**Plasmodium falciparum FLN, Falcilysin**

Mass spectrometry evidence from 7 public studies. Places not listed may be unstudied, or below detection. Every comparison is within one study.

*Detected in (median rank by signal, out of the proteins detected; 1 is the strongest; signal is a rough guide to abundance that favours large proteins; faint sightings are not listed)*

- stage V gametocytes: rank 110 of 2300 (1 study)
- asexual blood stage (Plasmodium falciparum with Homo sapiens): rank 200 of 5900 (1 study)
- ookinetes: rank 130 of 1400 (1 study)
- cultured cells: rank 250 of 3800 (2 studies, 220 to 280)
- gametocytes: rank 360 of 3300 (2 studies, 160 to 560)

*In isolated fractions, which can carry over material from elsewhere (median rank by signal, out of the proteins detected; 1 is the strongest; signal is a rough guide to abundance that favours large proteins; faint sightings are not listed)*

- gametocytes, 45-60% sucrose fraction: rank 110 of 1700 (1 study)
- gametocytes, 35-45% sucrose fraction: rank 120 of 1700 (1 study)
- gametocytes, 25-35% sucrose fraction: rank 210 of 1600 (1 study)